**Homo sapiens Peroxisomal membrane protein PMP34 (SLC25A17)**

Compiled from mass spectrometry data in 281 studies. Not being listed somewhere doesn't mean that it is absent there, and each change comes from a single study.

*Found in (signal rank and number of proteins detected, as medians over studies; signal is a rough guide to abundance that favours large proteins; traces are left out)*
HCT-15 cells	rank 600 of 5400 (1 study)
diffuse intrinsic pontine glioma cells	rank 1300 of 4100 (1 study)
CD4+ T cells	rank 2300 of 7700 (1 study)
sperm	rank 1900 of 5000 (4 studies, 1200 to 2900)
OV231 cells	rank 2300 of 7200 (1 study)
KM12 cells	rank 2200 of 6700 (1 study)
low-grade serous ovarian cancer cells	rank 1600 of 3400 (1 study)
limbal epithelial stem cells	rank 1800 of 4100 (1 study)
N/TERT-1 keratinocytes	rank 2500 of 6900 (1 study)
NCI-H660 cells	rank 2900 of 9500 (1 study)
RH36 cells	rank 2000 of 4300 (1 study)
HMy2.C1R cells	rank 2800 of 7700 (1 study)
T-REx-293 cells	rank 2800 of 7100 (2 studies, 2300 to 3200)
Flp-In T-REx 293 cells	rank 3100 of 8300 (1 study)
HEK293T cells	rank 2700 of 6400 (19 studies, middle half 2500 to 3600)
SK-MEL-2 cells	rank 2700 of 6600 (1 study)
CD8+ T cells	rank 1800 of 2900 (1 study)
OE33 cells	rank 2500 of 5500 (1 study)
cultured cancer cells	rank 3100 of 8300 (1 study)
MIA PaCa-2 cells	rank 3000 of 7700 (2 studies, 2600 to 3500)
A673 cells	rank 2700 of 5900 (2 studies, 2300 to 3100)
glioma stem cells	rank 3200 of 8500 (2 studies, 1500 to 4900)
DAOY cells	rank 2900 of 7000 (1 study)
jejunal enteroids	rank 2900 of 6700 (1 study)
GSC456 glioblastoma stem cells	rank 2900 of 7000 (1 study)
SW1990 cells	rank 2900 of 7000 (1 study)
LNCaP cells	rank 2800 of 6300 (5 studies, 1500 to 3600)
D283 Med cells	rank 3500 of 9600 (1 study)
colorectal cancer organoids	rank 2800 of 6400 (1 study)
CaOV3 cells	rank 2500 of 5000 (1 study)
Calu-3 cells	rank 3100 of 7400 (1 study)
iPSC-derived neurons	rank 3300 of 8200 (2 studies, 2500 to 4100)
brain	rank 2700 of 5500 (2 studies, 2500 to 2900)
HMC3 cells	rank 3300 of 8200 (1 study)
K029A cells	rank 3000 of 6600 (1 study)
liver spheroids	rank 2900 of 5900 (1 study)
PNT1A cells	rank 2700 of 5300 (1 study)
H460 cells	rank 3100 of 6500 (1 study)
SCaBER cells	rank 2800 of 5400 (1 study)
HT-29 cells	rank 3500 of 8300 (4 studies, 1400 to 4800)
HT-1080 cells	rank 3500 of 8200 (3 studies, 3500 to 4700)
prostate cancer cells	rank 3600 of 8400 (2 studies, 3500 to 3700)
MDA-MB-415 cells	rank 2500 of 4000 (1 study)
KYSE-270 cells	rank 3600 of 8300 (1 study)
hepatocytes	rank 2800 of 5100 (3 studies, 2400 to 3300)
Jurkat cells	rank 3400 of 7500 (7 studies, 2700 to 5000)
induced pluripotent stem cells	rank 3500 of 7900 (8 studies, middle half 3000 to 4600)
testis	rank 3000 of 5700 (1 study)
22Rv1 cells	rank 3100 of 6000 (2 studies, 3000 to 3200)
iPSC-derived astrocytes	rank 3100 of 6000 (2 studies, 2900 to 3300)
MEG-01 cells	rank 3400 of 7300 (2 studies, 3100 to 3700)
EGI-1 cells	rank 3100 of 5800 (1 study)
COR-L24 cells	rank 3700 of 8500 (1 study)
neural stem cells	rank 3700 of 8400 (2 studies, 3600 to 3800)
fibroblasts	rank 3500 of 7600 (1 study)
HEK293A cells	rank 2700 of 4400 (1 study)
OVCAR-3 cells	rank 3800 of 8700 (2 studies, 2800 to 4800)
K562 cells	rank 3200 of 6200 (15 studies, middle half 2700 to 3500)
HSMM-C3 cells	rank 2700 of 4100 (1 study)
RD cells	rank 3700 of 7700 (2 studies, 3500 to 3900)
BE(2)-C cells	rank 3600 of 7400 (1 study)
DLD-1 cells	rank 4000 of 8900 (3 studies, 2900 to 5200)
Ramos cells	rank 3500 of 6700 (2 studies, 3300 to 3700)
pancreatic cancer cells	rank 3300 of 5900 (2 studies, 2000 to 4500)
SW620 cells	rank 3500 of 6700 (2 studies, 2600 to 4400)
NB1 cells	rank 3900 of 8300 (2 studies, 3300 to 4600)
GP2d cells	rank 3500 of 6700 (1 study)
SW480 cells	rank 4000 of 8500 (3 studies, 3800 to 4400)
A375 cells	rank 3300 of 5900 (6 studies, 3000 to 5000)
HL-60 cells	rank 2700 of 3800 (1 study)
HaCaT cells	rank 4100 of 9000 (2 studies, 4000 to 4200)
HEK293 cells	rank 3700 of 7200 (21 studies, middle half 2900 to 4100)
MOLM-13 cells	rank 3500 of 6600 (2 studies, 2000 to 5000)
iPSC-derived endothelial cells	rank 3600 of 6700 (1 study)
NCI-H1568 cells	rank 3700 of 7200 (1 study)
MCF-7 cells	rank 3800 of 7500 (8 studies, middle half 3400 to 4400)
liver	rank 3400 of 6000 (3 studies, 2600 to 5100)
293T cells	rank 3800 of 7600 (1 study)
OV81.2 cells	rank 3700 of 7200 (1 study)
Caco-2 cells (Homo sapiens with Severe acute respiratory syndrome coronavirus 2)	rank 3800 of 7400 (1 study)
293T cells (Homo sapiens with Severe acute respiratory syndrome coronavirus 2)	rank 3900 of 7600 (1 study)
Caco-2 cells	rank 3800 of 7400 (1 study)
TT cells	rank 4100 of 8100 (1 study)
Huh7 cells	rank 3900 of 7600 (3 studies, 2300 to 5400)
Huh7 cells (Homo sapiens with Severe acute respiratory syndrome coronavirus 2)	rank 4000 of 7600 (1 study)
IMR-90 cells	rank 3900 of 7500 (1 study)
iPSC-derived macrophages	rank 4400 of 9100 (1 study)
dermal microvascular endothelial cells	rank 3800 of 6700 (2 studies, 3500 to 4100)
placenta barrier model	rank 3900 of 7200 (1 study)
pluripotent stem cells	rank 3500 of 5600 (1 study)
patient-derived tumoroids	rank 3800 of 6600 (1 study)
Calu-3 cells (Homo sapiens with Severe acute respiratory syndrome coronavirus 2)	rank 4000 of 7400 (4 studies, 2100 to 5300)
BT-474 cells	rank 4200 of 7700 (2 studies, 3700 to 4600)
PC-3 cells	rank 4100 of 7500 (5 studies, 2400 to 5200)
giant cell tumor of bone cells	rank 4000 of 7000 (1 study)
H4 cells	rank 3400 of 5100 (1 study)
KM12SM cells	rank 3900 of 6700 (1 study)
HAP1 cells	rank 4100 of 7100 (5 studies, 2600 to 5000)
SU.86.86 cells	rank 4300 of 7900 (1 study)
NCI-H1975 cells	rank 4400 of 7900 (1 study)
iPSC-derived dopaminergic neurons	rank 4600 of 8800 (1 study)
bone marrow mesenchymal stem cells	rank 4100 of 7100 (1 study)
organotypic epidermis	rank 4000 of 6700 (1 study)
HCT116 cells	rank 4000 of 6700 (3 studies, 1300 to 4500)
osteosarcoma cells	rank 4200 of 7100 (1 study)
NCI-H2030 cells	rank 3900 of 6200 (1 study)
MCF10A cells	rank 4300 of 7300 (4 studies, 3700 to 4500)
skin organoid epidermis	rank 4200 of 7100 (1 study)
SNU-C5 cells	rank 4500 of 8000 (1 study)
SK-BR-3 cells	rank 3800 of 5600 (1 study)
iPSC-derived astrocytes (Homo sapiens with JC polyomavirus)	rank 4400 of 7600 (1 study)
AML cells	rank 3800 of 5700 (1 study)
trophectoderm-like cells	rank 4800 of 8600 (1 study)
BT-549 cells	rank 4300 of 7000 (1 study)
SK-MEL-147 cells	rank 4600 of 8000 (1 study)
MV4-11 cells	rank 4800 of 8400 (2 studies, 4600 to 4900)
enteroids	rank 4100 of 6300 (1 study)
A431 cells	rank 4600 of 7900 (3 studies, 2900 to 5000)
SNU-C5 cells (Homo sapiens with Escherichia coli)	rank 5000 of 9100 (1 study)
HUVEC	rank 4600 of 7700 (2 studies, 3900 to 5300)
T47D cells	rank 4100 of 6200 (2 studies, 3800 to 4500)
intestinal organoid monolayers (Homo sapiens with microbial community)	rank 4200 of 6300 (1 study)
cultured adipocytes	rank 4100 of 6000 (1 study)
U2OS cells	rank 4700 of 8000 (3 studies, 2800 to 5100)
A549 cells (Homo sapiens with Simian adenovirus Y25 with Severe acute respiratory syndrome coronavirus 2)	rank 4300 of 6400 (1 study)
pancreatic islets	rank 4400 of 6900 (1 study)
MDA-MB-468 cells	rank 4800 of 8200 (2 studies, 3300 to 6400)
KM12C cells	rank 4400 of 6800 (1 study)
SH-SY5Y cells	rank 4900 of 8500 (4 studies, 4400 to 5700)
LM2 cells	rank 4600 of 7400 (1 study)
AsPC-1 cells	rank 4400 of 6700 (1 study)
HepG2 cells	rank 4800 of 8000 (8 studies, middle half 3700 to 4900)
cerebral organoids	rank 4700 of 7700 (2 studies, 4200 to 5200)
iPSC-derived midbrain progenitor cells	rank 4400 of 6700 (1 study)
Huh7 cells (Homo sapiens with MERS coronavirus)	rank 4500 of 6900 (1 study)
MDA-MB-231 cells	rank 4600 of 7300 (3 studies, 4600 to 4700)
T-ALL cells	rank 4700 of 7500 (1 study)
GAMG cells	rank 4600 of 7000 (2 studies, 4400 to 4700)
LS180 cells	rank 5700 of 11000 (1 study)
A549 cells	rank 4900 of 8100 (7 studies, 3500 to 5500)
PANC-1 cells	rank 5000 of 8400 (1 study)
VCaP cells	rank 4700 of 7100 (1 study)
osteoblasts	rank 4700 of 7100 (1 study)
A549 cells (Homo sapiens with Influenza A virus)	rank 5200 of 8800 (2 studies, 4900 to 5500)
PSN1 cells	rank 5200 of 8900 (1 study)
RKO cells	rank 4700 of 7300 (3 studies, 4100 to 4800)
U-87 MG cells	rank 5000 of 7900 (2 studies, 4900 to 5000)
SaOS-2 cells	rank 4700 of 7000 (1 study)
MFM223 and MDA-MB-231 cells	rank 4700 of 6900 (1 study)
gastric cancer cell lines	rank 5000 of 7500 (1 study)
EBC-1 cells	rank 4900 of 7100 (1 study)
microglia	rank 5000 of 7200 (1 study)
HEK293 Flp-In cells	rank 5400 of 8400 (1 study)
prostate cancer organoids	rank 4900 of 7100 (1 study)
iPSC-derived cardiomyocytes	rank 5400 of 8500 (2 studies, 3700 to 7100)
LPS141 cells	rank 5300 of 8200 (1 study)
OCI-Ly1 cells	rank 5300 of 7900 (1 study)
MEL202 R625G-DEG cells	rank 5300 of 7900 (1 study)
BLM cells	rank 5200 of 7700 (1 study)
iPSC-derived neuronal cells	rank 5300 of 7600 (1 study)
iPSC-derived neural cells	rank 5600 of 8300 (1 study)
kidney endothelial cells	rank 5800 of 8500 (1 study)
brain endothelial cells	rank 5800 of 8500 (1 study)
lung	rank 6000 of 8800 (1 study)
lung endothelial cells	rank 6000 of 8500 (1 study)
embryoid bodies	rank 6300 of 9000 (1 study)

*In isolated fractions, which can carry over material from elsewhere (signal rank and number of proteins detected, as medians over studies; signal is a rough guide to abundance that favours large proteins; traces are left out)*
lung adenocarcinoma cell lines, membranes	rank 110 of 2200 (1 study)
HEK293T cells, mitochondria	rank 530 of 2900 (1 study)
HEK293T cells, REEP5-positive ER membrane vesicles	rank 650 of 3700 (1 study)
PNT2 cells, membranes	rank 710 of 3000 (1 study)
HEK293F cells, microsomes	rank 980 of 3500 (1 study)
HEK293T cells, microsomes	rank 1700 of 6400 (1 study)

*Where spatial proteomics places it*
peroxisome	Flp-In 293 cells, U2OS cells, HEK293 cells, iNeurons, CFBE41o- cells

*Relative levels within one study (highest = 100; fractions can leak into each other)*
SK-MEL-3 cells 100, A375 cells 89, SK-MEL-1 cells 85, G-361 cells 75, down to RPMI-7951 cells 38
Jurkat cells 100, CAL-33 cells 99, HEK293T cells 97, SK-N-AS cells 44
HEK293T cells 100, U2OS cells 89, RPE1 cells 61, HCT116 cells 28
SK-MEL-2 cells 100, NCI-H2030 cells 74, Jurkat cells 67, NCI-H1975 cells 44, down to BLM cells 24
SW1990 cells 100, AsPC-1 cells 39, Panc 10.05 cells 39, MIA PaCa-2 cells 32, down to HPAC cells 21
fractions of HEK293T cells: REEP5-positive ER membrane vesicles 100, microsomes 41, whole 21
fractions of HEK293T cells: SEC61b-positive ER membrane vesicles 100, microsomes 54, whole 48

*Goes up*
22Rv1 prostate cancer cells vs benign RWPE-1 cells, both in MEM [human 22Rv1 prostate cancer cells vs human RWPE-1 benign prostate epithelial cells]: 1.6x (n=3)
cisplatin vs dimethylformamide vehicle [human A549 lung carcinoma cells]: 1.5x (n=5)
3D culture vs 2D adherent culture, control shGFP cells [human A673 Ewing sarcoma cells]: 1.4x (n=3)
EBV infection (2 days) vs uninfected [primary B cells isolated from human peripheral blood and cultured]: 2.8x (n=3)
EBV infection (4 days) vs uninfected [primary B cells isolated from human peripheral blood and cultured]: 4.9x (n=3)
EBV infection (7 days) vs uninfected [primary B cells isolated from human peripheral blood and cultured]: 4.1x (n=3)
EBV infection (14 days) vs uninfected [primary B cells isolated from human peripheral blood and cultured]: 4.4x (n=3)
EBV infection (28 days) vs uninfected [primary B cells isolated from human peripheral blood and cultured]: 4.3x (n=3)
SARS-CoV-2 infection vs mock, both vehicle-treated [primary normal human bronchial epithelial cells (NHBE) grown in culture]: 1.5x (n=6)
embryoid body differentiation vs undifferentiated stem cells [embryoid bodies differentiated from human HS980 embryonic stem cells vs human HS980 embryonic stem cells]: 1.4x (n=3)
MRPS27 knockout vs wild type [human HEK293 cells]: 1.7x (n=4)
narciclasine (24 h) vs DMSO [human HMC3 microglial cells]: 1.6x (n=3)
Ngn2-induced neurons (18 days) vs hiPSCs [human hiPSC-derived Ngn2-induced neurons vs human hiPSCs]: 20x (n=2)
iPSC 201B7 vs parental dermal fibroblasts [human induced pluripotent stem cells 201B7 vs human dermal fibroblasts HDF1388 in culture]: 2.7x (n=3)
day 60 vs day 5 of maturation, cTnC D65A mutant [human iPSC-derived cardiomyocytes]: 2x (n=3)
day 17 of differentiation vs day 0 iPSCs [human Ff-I01 iPSCs differentiated into hepatocyte-like cells in 2D culture]: 1.9x (n=2)
day 21 of differentiation vs day 0 iPSCs [human Ff-I01 iPSCs differentiated into hepatocyte-like cells in 2D culture]: 2.1x (n=3)
imatinib-resistant ImR vs parental K562, both drug-free [human K562 chronic myeloid leukemia cells and their imatinib-resistant derivative ImR]: 1.4x (n=4)
hepatocellular carcinoma tumor vs adjacent non-tumorous liver [immune cell-depleted cell pellets (tumor, hepatocyte and stromal cells) from liver tissue of patients with hepatocellular carcinoma]: 3.4x (n=29)
LNCaP prostate cancer cells vs benign RWPE-1 cells, both in MEM [human LNCaP prostate cancer cells vs human RWPE-1 benign prostate epithelial cells]: 2x (n=3)
compound T (48 h) vs DMSO [human LNCaP cells]: 1.9x (n=3)
500 nM brequinar (7 days) vs DMSO [human PaTu-8902 pancreatic cancer cells]: 1.5x (n=3)
5 uM brequinar (7 days) vs DMSO [human PaTu-8902 pancreatic cancer cells]: 1.5x (n=3)
differentiation for 10 days vs undifferentiated, wild type [human SH-SY5Y neuroblastoma cells]: 1.9x (n=3)
temozolomide for 6 days vs untreated [human U251 glioblastoma cells under continuous temozolomide treatment]: 2.1x (n=5)

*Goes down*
BRAF-inhibitor-resistant A375R vs parental A375, both DMSO-treated [BRAF-inhibitor-resistant human A375R melanoma cells selected with PLX4032 vs human A375 melanoma cells]: 1.5x (n=4)
doxycycline-induced EWSR1-FLI1 knockdown vs untreated [human A673 Ewing sarcoma cells with doxycycline-inducible EWSR1-FLI1 shRNA]: 1.5x (n=3)
chloroquine vs untreated [human Hap1 cells]: 1.8x (n=2)
chloroquine vs untreated, both DDI2 knockout [human Hap1 cells]: 1.7x (n=2)
ATP5MG-tFT expression vs no fusion protein [human HEK293 Flp-In T-REx cells]: quantified only in no fusion (n=4)
ATP5MG-tFT vs ILE-Deg-tFT expression [human HEK293 Flp-In T-REx cells]: quantified only in ILE-Deg-tFT (n=4)
chronic heat stress 39 °C for 4 days vs 37 °C, Hsp90α knockout [human HEK293T cells]: 1.6x (n=3)
day 4 vs day 0 of neuronal differentiation [H9 human embryonic stem cells differentiating into induced neurons by NGN2 induction]: 1.4x (n=2)
day 8 vs day 0 of neuronal differentiation [H9 human embryonic stem cells differentiating into induced neurons by NGN2 induction]: 1.8x (n=2)
day 10 vs day 0 of neuronal differentiation [H9 human embryonic stem cells differentiating into induced neurons by NGN2 induction]: 1.4x (n=2)
day 12 vs day 0 of neuronal differentiation [H9 human embryonic stem cells differentiating into induced neurons by NGN2 induction]: 1.5x (n=2)
day 14 of neuronal differentiation vs undifferentiated iPSCs [human KOLF2.1J iPSCs differentiated into neurons in culture]: 1.9x (n=5)
day 21 of neuronal differentiation vs undifferentiated iPSCs [human KOLF2.1J iPSCs differentiated into neurons in culture]: 1.8x (n=5)
day 28 of neuronal differentiation vs undifferentiated iPSCs [human KOLF2.1J iPSCs differentiated into neurons in culture]: 2.2x (n=5)
basal-out suspension culture vs Matrigel culture, both in differentiation medium for 6 days [human jejunal enteroids derived from adult stem cells]: 2.3x (n=4)
apical-out suspension culture vs Matrigel culture, both in differentiation medium for 6 days [human jejunal enteroids derived from adult stem cells]: 1.8x (n=4)
chronic BRAF-inhibitor resistant vs parental, both DMSO-treated [human K029A melanoma cells]: 2.7x (n=3)
PMA vs untreated, in SNORD98-inactivated cells [human K562 cells with SNORD98 gene inactivated]: quantified only in SNORD98 KO untreated (n=4)
PMA vs untreated, in SNORD91A-inactivated cells [human K562 cells with SNORD91A gene inactivated]: quantified only in SNORD91A KO untreated (n=4)
CL1-5 cell line vs CL1-0 cell line [membrane proteins from human lung adenocarcinoma cell lines]: 2.4x (n=3)
doxycycline-induced CDS2 knockout vs DMSO vehicle [human OMM2.5 uveal melanoma cells expressing Cas9 with a doxycycline-inducible CDS2 sgRNA]: 1.5x (n=3)
reconditioning with whole blood vs decellularized [tissue-engineered human veins]: 1.6x (n=15)

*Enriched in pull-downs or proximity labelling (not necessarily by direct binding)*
PIH1D1 BioID vs EGFP BioID, with FBS [streptavidin pull-downs of BioID-labelled proteins from human Flp-In T-REx 293 cells]: 2.1x (n=3)
PIH1D1 BioID vs EGFP BioID, starvation [streptavidin pull-downs of BioID-labelled proteins from human Flp-In T-REx 293 cells]: 2.3x (n=3)
RPAP3 BioID vs EGFP BioID, with FBS [streptavidin pull-downs of BioID-labelled proteins from human Flp-In T-REx 293 cells]: 2.5x (n=3)
RPAP3 BioID vs EGFP BioID, starvation [streptavidin pull-downs of BioID-labelled proteins from human Flp-In T-REx 293 cells]: 2.2x (n=3)
UXT BioID vs EGFP BioID, with FBS [streptavidin pull-downs of BioID-labelled proteins from human Flp-In T-REx 293 cells]: 2.2x (n=3)
SLC6A8 wild-type pull-down vs GFP alone [Strep-Tactin pull-downs from human HEK293 Jump-In cells expressing Strep-HA tagged bait]: quantified only in SLC6A8 WT (n=2)
GFP-NRBP1 pull-down vs wild-type cells (no GFP), both treated with 0.5 M sorbitol for 30 min [anti-GFP pull-downs from human HEK293 cells]: 2.1x (n=5, technical repeats)
inactive ARL5A (T30N) bait vs BioID2 alone [NeutrAvidin pull-downs of biotinylated proteins from human HEK293T cells expressing mitochondria-targeted BioID2 fusions]: 2.1x (n=3)
ARL6IP1-FAM134B heterodimer (V1-ARL6IP1/V2-FAM134B) pull-down vs Venus control [GFP-Trap pull-downs from human HEK293T cells transiently expressing split-Venus constructs]: 2.1x (n=3)
FAM134B BiCAP pull-down vs control vector pull-down, both with Torin 1 [anti-GFP BiCAP pull-downs from human HEK293T cells co-expressing V1 and V2 constructs]: quantified only in FAM134B Torin (n=3)
lysosomal APEX2 (LAMP1) vs cytosolic APEX2 (NES) [streptavidin pull-downs of APEX2-biotinylated proteins from human HEK293T cells]: 3.3x (n=3)
E6AP-Ub conjugate pull-down vs ubiquitin bait pull-down [Strep-Tactin XT pull-downs from human HEK293T cell lysate]: quantified only in E6AP-Ub bait (n=3)
ER-tag anti-HA IP vs control-tag IP [human HEK293T cells expressing EMC3-mScarlet epitope-tag constructs]: quantified only in ER IP (n=3)
NDP52 IP vs control IP, both irradiated [human Group 3 medulloblastoma cells]: quantified only in NDP52 IP irradiated (n=3)
Cav-1 pull-down vs IgG isotype control pull-down [anti-Cav-1 pull-downs from human XG-21 myeloma cells vs anti-IgG isotype control pull-downs from human XG-21 myeloma cells]: quantified only in Cav-1 IP (n=5)

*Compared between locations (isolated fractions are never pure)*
late vs early endosomes, infected without amphotericin B [Homo sapiens A549 cells]: 2.9x lower (n=3)
immortalized HCMEC/D3 cells vs primary HBMVEC [Homo sapiens]: 2.1x higher (n=3)
HCT116 vs HCT15 cells, both with BSA vehicle [Homo sapiens]: 2.1x lower (n=6)
microsomes vs cell lysate [human HEK293T cells expressing cleavable epitope-tagged REEP5]: 1.8x higher (n=3)
hepatic stellate cells vs hepatocytes [Homo sapiens]: 8.6x lower (n=3)
HUVECs vs iPSCs [Homo sapiens]: 2.2x lower (n=3)
KURAMOCHI vs CAOV3 cells [Homo sapiens]: 6x lower (n=6)
liver sinusoidal endothelial cells vs hepatocytes [Homo sapiens]: 7.1x lower (n=3)
MoVes vs small EVs [extracellular vesicles from human MDA-MB-231 breast cancer cells]: quantified only in MoVes (n=3)
RS4;11 B-ALL cells vs EBV B lymphoblastoid cells [Homo sapiens cell surface]: 5.3x lower (n=3)

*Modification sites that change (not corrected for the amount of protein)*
K42 acetylation (O43808): MS-275 (3 µM, 24 h) vs untreated [human HAP1 cells]: 1.6x higher (n=3)